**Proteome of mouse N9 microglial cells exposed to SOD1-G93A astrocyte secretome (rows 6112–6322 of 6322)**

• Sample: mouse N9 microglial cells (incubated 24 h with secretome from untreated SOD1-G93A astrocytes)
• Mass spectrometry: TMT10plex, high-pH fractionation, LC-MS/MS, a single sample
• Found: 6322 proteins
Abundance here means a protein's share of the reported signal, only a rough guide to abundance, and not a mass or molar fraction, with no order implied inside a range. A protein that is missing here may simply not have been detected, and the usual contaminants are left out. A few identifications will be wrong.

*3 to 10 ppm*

| Gene | Description |
| --- | --- |
| ABCA7 | ATP-binding cassette sub-family A member 7 |
| Abhd2 | Monoacylglycerol lipase ABHD2 |
| Acot1 | Acyl-coenzyme A thioesterase 1 |
| Adissp | Protein 1700037H04Rik |
| Aftph | Aftiphilin |
| Ahdc1 | Transcription factor Gibbin |
| Ap4m1 | AP-4 complex subunit mu-1 |
| Arhgap31 | Rho GTPase-activating protein 31 |
| ARL6IP4 | ADP-ribosylation factor-like 6 interacting protein 4 |
| Armcx3 | Armadillo repeat-containing X-linked protein 3 |
| Arnt2 | Aryl hydrocarbon receptor nuclear translocator 2 |
| B9D1 | B9 domain-containing protein 1 |
| Bbs1 | BBSome complex member BBS1 |
| BCKDK | [3-methyl-2-oxobutanoate dehydrogenase [lipoamide]] kinase, mitochondrial |
| Bclaf3 | BCLAF1 and THRAP3 family member 3 |
| Caap1 | Caspase activity and apoptosis inhibitor 1 |
| CAMKK1 | Calcium/calmodulin-dependent protein kinase kinase 1 |
| Casq1 | Calsequestrin-1 |
| Cav2 | Caveolin-2 |
| CCDC102A | Coiled-coil domain containing 102A |
| CCPG1 | Cell cycle progression 1, isoform CRA_d |
| Cdh13 | Cadherin-13 |
| Cdkn2c | Cyclin-dependent kinase 4 inhibitor C |
| Cep104 | Centrosomal protein of 104 kDa |
| Cep135 | Centrosomal protein of 135 kDa |
| Cgnl1 | Cingulin-like protein 1 |
| Chdh | Choline dehydrogenase, mitochondrial |
| Chn1 | N-chimaerin |
| Cirbp | Cold-inducible RNA-binding protein |
| Cox6a1 | Cytochrome c oxidase subunit 6A1, mitochondrial |
| Crlf1 | Cytokine receptor-like factor 1 |
| Cybrd1 | Plasma membrane ascorbate-dependent reductase CYBRD1 |
| Cyria | CYFIP-related Rac1 interactor A |
| D630003M21Rik | Protein D630003M21Rik |
| DAB2IP | Disabled homolog 2-interacting protein |
| DCUN1D2 | DCN1-like protein |
| Ddx28 | Probable ATP-dependent RNA helicase DDX28 |
| Dennd1a | DENN domain-containing protein 1A |
| Dennd2b | DENN domain-containing protein 2B |
| DGAT1 | O-acyltransferase |
| DIRAS2 | GTP-binding protein Di-Ras2 |
| Dnajb9 | DnaJ homolog subfamily B member 9 |
| DNAJC28 | DnaJ homolog subfamily C member 28 |
| Dnajc6 | Auxilin |
| Dpyd | Dihydropyrimidine dehydrogenase [NADP(+)] |
| DTX3 | Probable E3 ubiquitin-protein ligase DTX3 |
| DVL3 | Segment polarity protein dishevelled homolog DVL-3 |
| Eapp | E2F-associated phosphoprotein |
| Eif4ebp2 | Eukaryotic translation initiation factor 4E-binding protein 2 |
| EIF4ENIF1 | Eukaryotic translation initiation factor 4E transporter |
| Entpd2 | Ectonucleoside triphosphate diphosphohydrolase 2 |
| Erbb2 | Receptor tyrosine-protein kinase erbB-2 |
| EVL | Ena/VASP-like protein |
| EZH1 | Histone-lysine N-methyltransferase EZH1 |
| FAM171A1 | Family with sequence similarity 171, member A1 |
| Fam185a | Protein FAM185A |
| Fam234b | Protein FAM234B |
| Fbxl16 | F-box/LRR-repeat protein 16 |
| FBXL2 | F-box and leucine-rich repeat protein 2 |
| Fbxl4 | F-box/LRR-repeat protein 4 |
| FBXW5 | F-box/WD repeat-containing protein 5 |
| Fcgrt | IgG receptor FcRn large subunit p51 |
| FHIT | Bis(5'-adenosyl)-triphosphatase |
| FOLR1 | Folate receptor alpha |
| Frmd6 | FERM domain-containing protein 6 |
| FUOM | Fucose mutarotase |
| FUT11 | Alpha-(1,3)-fucosyltransferase 11 |
| G2E3 | G2/M phase-specific E3 ubiquitin-protein ligase |
| Garem1 | GRB2-associated and regulator of MAPK protein |
| GGACT | Gamma-glutamylaminecyclotransferase |
| GON4L | GON-4-like protein |
| Gpn3 | GPN-loop GTPase 3 |
| Gpr37l1 | G-protein coupled receptor 37-like 1 |
| GRIA2 | Glutamate receptor 2 |
| HDAC7 | Histone deacetylase 7 |
| Hspb6 | Heat shock protein beta-6 |
| Ift70b | Tetratricopeptide repeat protein 30 |
| Insr | Insulin receptor |
| ISG15 | G1p2 protein |
| ITGA11 | Integrin alpha-11 |
| Itpripl2 | Inositol 1,4,5-trisphosphate receptor-interacting protein-like 2 |
| JOSD2 | Josephin-2 |
| Kdm4b | Lysine-specific demethylase 4B |
| Khnyn | Protein KHNYN |
| Klhdc7a | Kelch domain-containing protein 7A |
| Lama1 | Laminin subunit alpha-1 |
| Ldb3 | LIM domain-binding protein 3 |
| Lin28a | Protein lin-28 homolog A |
| LLGL2 | Lethal(2) giant larvae protein homolog 2 |
| Lox | Protein-lysine 6-oxidase |
| Lpar1 | Lysophosphatidic acid receptor 1 |
| Map3k6 | Mitogen-activated protein kinase kinase kinase 6 |
| Mapkap1 | Target of rapamycin complex 2 subunit MAPKAP1 |
| MAPKBP1 | Mitogen-activated protein kinase-binding protein 1 |
| Marcksl1 | MARCKS-related protein |
| Mark1 | Serine/threonine-protein kinase MARK1 |
| Mcrip1 | Mapk-regulated corepressor-interacting protein 1 |
| Mical3 | [F-actin]-monooxygenase MICAL3 |
| Mindy2 | Ubiquitin carboxyl-terminal hydrolase MINDY-2 |
| MLC1 | Membrane protein MLC1 |
| MON1A | Vacuolar fusion protein MON1 homolog A |
| MRVI1 | MRV integration site 1, isoform CRA_b |
| Mthfd2l | Bifunctional methylenetetrahydrofolate dehydrogenase/cyclohydrolase 2, mitochondrial |
| MTSS1 | Metastasis suppressor 1, isoform CRA_e |
| Ncald | Neurocalcin-delta |
| Nckipsd | NCK-interacting protein with SH3 domain |
| Ndfip1 | NEDD4 family-interacting protein 1 |
| Ndufa11 | NADH dehydrogenase [ubiquinone] 1 alpha subcomplex subunit 11 |
| NFIB | Nuclear factor 1 |
| NPHP1 | Nephrocystin-1 |
| Nr2f2 | COUP transcription factor 2 |
| NUDT4 | Diphosphoinositol polyphosphate phosphohydrolase 2 |
| Oasl1 | 2'-5'-oligoadenylate synthase-like protein 1 |
| Ociad2 | OCIA domain-containing protein 2 |
| OSBPL5 | Oxysterol-binding protein |
| Pde4a | 3',5'-cyclic-AMP phosphodiesterase 4A |
| Pdp2 | [Pyruvate dehydrogenase [acetyl-transferring]]-phosphatase 2, mitochondrial |
| Peg3 | Paternally-expressed gene 3 protein |
| Phkg1 | Phosphorylase b kinase gamma catalytic chain, skeletal muscle/heart isoform |
| Phospho2 | Pyridoxal phosphate phosphatase PHOSPHO2 |
| PIK3CA | Phosphatidylinositol 3-kinase, catalytic, alpha polypeptide, isoform CRA_a |
| Pitpnm2 | Membrane-associated phosphatidylinositol transfer protein 2 |
| Plce1 | 1-phosphatidylinositol 4,5-bisphosphate phosphodiesterase epsilon-1 |
| Plcxd3 | Phosphatidylinositol-specific phospholipase C, X domain containing 3 |
| Plekhh3 | Pleckstrin homology domain-containing family H member 3 |
| Plxna3 | Plexin-A3 |
| Polr1h | DNA-directed RNA polymerase I subunit RPA12 |
| Polr2d | DNA-directed RNA polymerase II subunit RPB4 |
| Pomk | Protein O-mannose kinase |
| Pomt2 | Protein O-mannosyl-transferase 2 |
| PPM1E | Protein phosphatase 1E |
| PPP6R2 | SAPS domain family, member 2, isoform CRA_a |
| PQBP1 | Polyglutamine-binding protein 1 |
| PROM1 | Prominin-1 |
| Proser1 | Proline and serine-rich protein 1 |
| Ptgis | Prostacyclin synthase |
| Ptprf | Receptor-type tyrosine-protein phosphatase F |
| Ptprm | Receptor-type tyrosine-protein phosphatase mu |
| Rassf8 | Ras association domain-containing protein 8 |
| REPIN1 | Replication initiator 1 |
| Retreg2 | Reticulophagy regulator 2 |
| RGL1 | Ral guanine nucleotide dissociation stimulator-like 1 |
| Rgl2 | Ral guanine nucleotide dissociation stimulator-like 2 |
| Rnd3 | Rho-related GTP-binding protein RhoE |
| RNF130 | E3 ubiquitin-protein ligase RNF130 |
| Rps6ka2 | Ribosomal protein S6 kinase alpha-2 |
| Selenot | Thioredoxin reductase-like selenoprotein T |
| SETD1A | Protein Setd1a |
| Sgcd | Delta-sarcoglycan |
| Slc19a2 | Thiamine transporter 1 |
| SLC25A21 | Mitochondrial 2-oxodicarboxylate carrier |
| Slc25a29 | Mitochondrial basic amino acids transporter |
| SLC30A6 | Zinc transporter 6 |
| SLC6A9 | Transporter |
| Slc7a6os | Probable RNA polymerase II nuclear localization protein SLC7A6OS |
| Snca | Alpha-synuclein |
| Ssu72 | RNA polymerase II subunit A C-terminal domain phosphatase SSU72 |
| ST7 | Suppressor of tumorigenicity 7 protein |
| Stat5b | Signal transducer and activator of transcription 5B |
| TAF5 | Transcription initiation factor TFIID subunit 5 |
| Tcp11l2 | T-complex protein 11-like protein 2 |
| Tctn2 | Tectonic-2 |
| Tmem94 | Transmembrane protein 94 |
| TNIK | Tnik protein |
| Tnrc6b | Trinucleotide repeat-containing gene 6B protein |
| Tprg1l | Tumor protein p63-regulated gene 1-like protein |
| Traf5 | TNF receptor-associated factor 5 |
| TRIM24 | Transcription intermediary factor 1-alpha |
| Trim27 | Zinc finger protein RFP |
| Trim41 | E3 ubiquitin-protein ligase TRIM41 |
| Tspan9 | Tetraspanin-9 |
| TTC39C | Tetratricopeptide repeat protein 39C |
| Ttc8 | Tetratricopeptide repeat protein 8 |
| TTPAL | Alpha-tocopherol transfer protein-like |
| Tube1 | Tubulin epsilon chain |
| UBE2B | Ubiquitin-conjugating enzyme E2 B |
| Ubp1 | Upstream-binding protein 1 |
| Usp11 | Ubiquitin carboxyl-terminal hydrolase 11 |
| VANGL2 | Vang-like 2 (Van gogh, Drosophila), isoform CRA_b |
| Vav2 | Guanine nucleotide exchange factor VAV2 |
| Vcpkmt | Protein N-lysine methyltransferase METTL21D |
| Wasf1 | Actin-binding protein WASF1 |
| Yap1 | Transcriptional coactivator YAP1 |
| ZC3H4 | Zinc finger CCCH domain-containing protein 4 |
| Zfp423 | Zinc finger protein 423 |
| ZFP871 | Protein Zfp871 |
| Zftraf1 | Zinc finger TRAF-type-containing protein 1 |
| ZMAT3 | Zinc finger matrin type 3 |
| ZMYM1 | Protein Zmym1 |

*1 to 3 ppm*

| Gene | Description |
| --- | --- |
| Abitram | Protein Abitram |
| Adgre5 | Protein Adgre5 |
| ATP8B2 | Phospholipid-transporting ATPase |
| CHST14 | Carbohydrate sulfotransferase 14 |
| CYP2D22 | Cytochrome P450 CYP2D22 |
| CYP46A1 | Cholesterol 24-hydroxylase |
| Fat4 | Protocadherin Fat 4 |
| FEZ2 | Fasciculation and elongation protein zeta-2 |
| GTPBP6 | Putative GTP-binding protein 6 |
| Mtss2 | Protein MTSS 2 |
| Ntrk2 | BDNF/NT-3 growth factors receptor |
| Otub2 | Ubiquitin thioesterase OTUB2 |
| PDE3A | Phosphodiesterase |
| Pdlim3 | PDZ and LIM domain protein 3 |
| PRKAR1B | cAMP-dependent protein kinase type I-beta regulatory subunit |
| Prkd2 | Serine/threonine-protein kinase D2 |
| Sesn3 | Sestrin-3 |
| Sh3pxd2a | SH3 and PX domain-containing protein 2A |
| SUFU | Suppressor of fused homolog |
| Sybu | Syntabulin |
| Tpbg | Trophoblast glycoprotein |
| ZBTB10 | Protein Zbtb10 |